Sus scrofa SMARCB1, SWI/SNF-related matrix-associated actin-dependent regulator of chromatin subfamily B member 1

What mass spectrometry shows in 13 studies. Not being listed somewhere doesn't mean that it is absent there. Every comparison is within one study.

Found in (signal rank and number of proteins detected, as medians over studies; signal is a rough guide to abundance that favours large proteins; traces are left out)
• granulosa cells | #1200 of 3700 (2 studies, 1000 to 1400)
• liver | #1600 of 5600 (1 study)
• peripheral blood mononuclear cells | #1100 of 2800 (1 study)
• endometrium | #1800 of 5100 (1 study)
• pancreatic ductal organoids | #2300 of 8300 (1 study)
• lung | #3000 of 6100 (1 study)
• pituitary gland | #3000 of 6400 (1 study)
• duodenum | #2400 of 3500 (1 study)
• lung | #2900 of 4600 (1 study)
• pancreas | #3700 of 6500 (2 studies, 2900 to 4400)
• anterior pituitary cells | #4000 of 6400 (1 study)